## Trypanosoma cruzi Tc00.1047053511545.20 (Ribosomal protein L27, putative)

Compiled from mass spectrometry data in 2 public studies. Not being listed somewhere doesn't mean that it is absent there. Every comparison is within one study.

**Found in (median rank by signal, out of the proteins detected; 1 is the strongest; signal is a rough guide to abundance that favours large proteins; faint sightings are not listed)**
  epimastigotes: #140 of 7500 (1 study)
  amastigotes: #160 of 4700 (1 study)
  trypomastigotes: #240 of 3400 (1 study)
  cultured cells: #240 of 1900 (1 study)
  cultured cells: #300 of 1900 (1 study)